== Homo sapiens PTGIS Prostacyclin synthase (entries 1 to 151 of 303) ==

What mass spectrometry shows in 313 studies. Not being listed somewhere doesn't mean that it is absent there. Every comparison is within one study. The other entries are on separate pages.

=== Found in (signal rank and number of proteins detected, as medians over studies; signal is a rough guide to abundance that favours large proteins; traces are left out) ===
hepatic stellate cells — #73 of 6400 (1 study)
synovial fibroblasts — #120 of 6000 (1 study)
temporal artery — #130 of 4200 (1 study)
PSN1 cells — #350 of 8900 (1 study)
mitral valve — #220 of 3000 (1 study)
infrarenal aorta — #190 of 2300 (1 study)
Tig120 fibroblasts — #250 of 3500 (1 study)
iPSC-derived cardioids — #300 of 4600 (1 study)
carotid artery — #210 of 2200 (1 study)
occipital artery — #300 of 4200 (1 study)
skeletal muscle myotubes — #270 of 3400 (2 studies, 190 to 360)
thoracic aorta — #390 of 6800 (1 study)
cytotrophoblast progenitor cells — #280 of 2900 (1 study)
carotid atherosclerotic plaque — #290 of 3000 (2 studies, 160 to 420)
bile duct — #360 of 4600 (1 study)
Hs 578T cells — #410 of 5800 (1 study)
brown adipocytes — #360 of 3100 (1 study)
urinary bladder — #460 of 4600 (1 study)
umbilical artery — #160 of 500 (1 study)
testicular peritubular cells — #370 of 2600 (2 studies, 180 to 550)
myotubes — #500 of 4800 (1 study)
valve interstitial cells — #640 of 7600 (1 study)
SKOV3-IP1 cells — #620 of 6300 (1 study)
BT12 cells — #380 of 2400 (1 study)
bone marrow mesenchymal stromal cells — #570 of 4800 (2 studies, 79 to 1100)
femoral artery — #510 of 3600 (1 study)
stem cell-derived cardiomyocyte aggregates — #530 of 4000 (1 study)
exocrine pancreas parenchyma — #420 of 2500 (1 study)
KGN cells — #550 of 4100 (3 studies, 260 to 2000)
muscle-tendon tissue — #540 of 3000 (1 study)
pancreatic stroma — #460 of 2000 (1 study)
gastric tumor stroma — #410 of 1500 (1 study)
H226 cells — #600 of 3100 (1 study)
dermis — #560 of 2500 (2 studies, 250 to 870)
cardiac microtissue — #640 of 3300 (1 study)
mesangial cells — #1000 of 6800 (1 study)
meibomian gland carcinoma cells — #770 of 3800 (1 study)
visceral adipose tissue — #630 of 2400 (2 studies, 580 to 680)
choroid plexus organoids — #1000 of 6300 (1 study)
HFF cells infected with parasites (Toxoplasma gondii with Homo sapiens) — #840 of 4000 (1 study)
ARPE-19 cells — #1300 of 8300 (1 study)
skin dermal-epidermal junction — #430 of 920 (1 study)
fibroblasts — #970 of 4700 (4 studies, 490 to 4300)
SGBS preadipocytes — #730 of 2600 (1 study)
fibroblastic foci — #640 of 2000 (2 studies, 440 to 840)
dermal fibroblasts — #1100 of 5700 (9 studies, middle half 630 to 1800)
right atrial appendage — #920 of 3900 (1 study)
SK-OV-3 cells — #980 of 4400 (4 studies, 190 to 1600)
cancer-associated fibroblasts — #1200 of 6700 (2 studies, 980 to 1500)
foreskin fibroblasts — #1100 of 5100 (2 studies, 350 to 1800)
uterosacral ligament — #460 of 870 (1 study)
cultured adipocytes — #1200 of 6000 (1 study)
pancreatic tumor stroma — #700 of 1900 (1 study)
meninges — #920 of 3100 (1 study)
anus — #840 of 2600 (1 study)
aortic valve — #1000 of 3800 (1 study)
cardiac fibroblasts — #960 of 3200 (2 studies, 530 to 1400)
skull bone marrow — #1100 of 4300 (1 study)
skin fibroblasts — #1200 of 4300 (8 studies, middle half 530 to 1900)
left atrium — #1300 of 5300 (1 study)
bone marrow stromal cells — #940 of 2800 (2 studies, 630 to 1300)
mature scar — #670 of 1400 (1 study)
iPSC-derived podocytes — #1000 of 3400 (1 study)
pancreatic tumor — #1300 of 5100 (4 studies, 760 to 1800)
skull — #1100 of 3300 (1 study)
kidney tubular epithelial cells — #1900 of 9200 (1 study)
colon submucosa/wall — #1100 of 3000 (1 study)
ovary — #1200 of 3600 (2 studies, 1100 to 1300)
adipocytes — #1200 of 3700 (2 studies, 390 to 2000)
gingival fibroblasts (Homo sapiens with Human alphaherpesvirus 1) — #1500 of 5200 (1 study)
synovial membrane — #1700 of 7000 (1 study)
HFF-1 cells — #1800 of 7200 (2 studies, 1400 to 2200)
liver metastasis — #1800 of 7000 (1 study)
left atrial appendage — #1000 of 2200 (1 study)
retinal pigment epithelium — #2000 of 7100 (1 study)
olfactory mucosa — #1300 of 3300 (1 study)
right ventricle myocardium — #1200 of 2600 (1 study)
subcutaneous adipose tissue — #1300 of 3100 (4 studies, 870 to 2800)
HCCLM3 cells — #1800 of 5800 (1 study)
skin tumor — #1900 of 6500 (1 study)
melanoma — #1900 of 6100 (2 studies, 1800 to 2000)
lung — #1400 of 3200 (8 studies, middle half 1100 to 1500)
articular chondrocytes — #2100 of 7200 (1 study)
adrenal gland — #2100 of 6900 (2 studies, 1200 to 2900)
liver sinusoidal endothelial cells — #2100 of 6800 (1 study)
MDA-MB-415 cells — #1600 of 4000 (1 study)
lung tumor — #1800 of 4700 (5 studies, 1200 to 3200)
appendix — #1200 of 2000 (1 study)
nasal mucosa — #1700 of 4000 (1 study)
breast — #1300 of 2300 (4 studies, 390 to 1300)
ovarian tumor — #2300 of 7300 (3 studies, 1400 to 2800)
intestine — #1400 of 2600 (1 study)
heart left ventricle — #2000 of 5500 (3 studies, 1600 to 2800)
thyroid gland — #1800 of 4100 (2 studies, 1400 to 2200)
myospheres — #1400 of 2500 (1 study)
skeletal muscle fibers — #1600 of 3200 (1 study)
teratoma — #1600 of 3400 (1 study)
skin — #1800 of 4200 (6 studies, 1100 to 3400)
pleura — #2100 of 5500 (1 study)
diffuse intrinsic pontine glioma cells — #1800 of 3800 (1 study)
breast tumor — #2000 of 4900 (3 studies, 1300 to 2300)
testis — #1800 of 3900 (2 studies, 1100 to 2500)
A-498 cells — #2600 of 7400 (1 study)
COR-L24 cells — #2800 of 8500 (1 study)
right atrium — #2200 of 5200 (2 studies, 1800 to 2600)
iPSC-derived cardiomyocytes — #2500 of 6400 (4 studies, 640 to 4100)
iPSC-derived cardiac cells — #2500 of 6800 (1 study)
induced hepatocytes — #2400 of 5900 (1 study)
MM6 cells — #2400 of 5900 (1 study)
ovarian carcinoma — #2100 of 4400 (1 study)
bone marrow mesenchymal stem cells — #2000 of 4000 (1 study)
left ventricle myocardium — #1700 of 2700 (1 study)
colorectal tumor — #2600 of 6600 (2 studies, 1900 to 3300)
AsPC-1 cells — #2400 of 5300 (2 studies, 2200 to 2600)
glioblastoma — #3000 of 8300 (2 studies, 1600 to 4300)
prostate — #1600 of 2500 (1 study)
heart — #2200 of 4300 (2 studies, 2000 to 2400)
placenta barrier model — #2800 of 7000 (1 study)
colon — #1800 of 2700 (3 studies, 1100 to 2100)
iPS cells — #2800 of 7100 (2 studies, 2100 to 3600)
HCC1937 cells — #2200 of 4100 (1 study)
NIH:OVCAR-3 cells — #2400 of 4900 (1 study)
myoblasts — #2000 of 3400 (1 study)
pancreatic tumor epithelium — #2000 of 3200 (1 study)
myocardium — #1900 of 2800 (1 study)
astrocytes — #2700 of 5600 (1 study)
myoblasts (Homo sapiens with Zika virus) — #2000 of 3300 (1 study)
interventricular septum — #2600 of 5400 (1 study)
left ventricle — #2500 of 5000 (5 studies, 1900 to 4800)
aortic smooth muscle cells — #2600 of 5300 (1 study)
NCI-H1650 cells — #2100 of 3300 (1 study)
pancreas — #2900 of 6300 (2 studies, 2600 to 3200)
induced pluripotent stem cells — #3200 of 7800 (13 studies, middle half 2100 to 4000)
exocrine pancreas — #3000 of 6700 (1 study)
colon mucosa — #2400 of 4000 (2 studies, 1700 to 3100)
kidney — #3000 of 6400 (1 study)
kidney organoids — #2400 of 3800 (2 studies, 2300 to 2500)
cardiac organoids — #3100 of 6600 (1 study)
midbrain organoids — #3100 of 6300 (1 study)
esophagus — #2400 of 3800 (2 studies, 1000 to 3900)
medulloblastoma — #3500 of 7700 (2 studies, 2800 to 4100)
liver spheroids — #3100 of 5900 (1 study)
embryonic stem cells — #3500 of 7200 (5 studies, 3100 to 4500)
ACHN cells — #2400 of 3400 (1 study)
astrocytes (Homo sapiens with Severe acute respiratory syndrome coronavirus 2) — #3100 of 5600 (1 study)
pheochromocytoma cells — #2500 of 3600 (1 study)
iPSC-derived cardiomyocyte differentiation culture — #2800 of 4400 (1 study)
brain — #3400 of 6300 (1 study)
liver — #3000 of 4900 (15 studies, middle half 2500 to 3300)
1BR3-hTERT cells — #3700 of 7400 (1 study)
NT2-D1 cells — #3000 of 5000 (1 study)